== Caenorhabditis elegans CELE_F43D9.3 Sec1 family domain-containing protein 1 ==

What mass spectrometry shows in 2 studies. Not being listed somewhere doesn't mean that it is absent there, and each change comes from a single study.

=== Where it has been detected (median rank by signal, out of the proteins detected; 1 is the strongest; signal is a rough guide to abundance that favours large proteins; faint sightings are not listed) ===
• larva: rank 1400 of 3300 (1 study)
• dauer larva: rank 1600 of 3100 (1 study)
• whole organism: rank 2000 of 3800 (1 study)